## Ribonucleoside-diphosphate reductase subunit M2 (Rrm2) in Cricetulus griseus

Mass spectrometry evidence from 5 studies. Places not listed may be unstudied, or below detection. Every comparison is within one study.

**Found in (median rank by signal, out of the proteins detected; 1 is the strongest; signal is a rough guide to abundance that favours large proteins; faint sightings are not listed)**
- CHO-K1 cells  #900 of 4400 (3 studies, 860 to 1600)
- V79 cells  #790 of 2200 (1 study)
- CHO cells  #700 of 1200 (1 study)
- CHO-K1GS cells  #2300 of 4700 (1 study)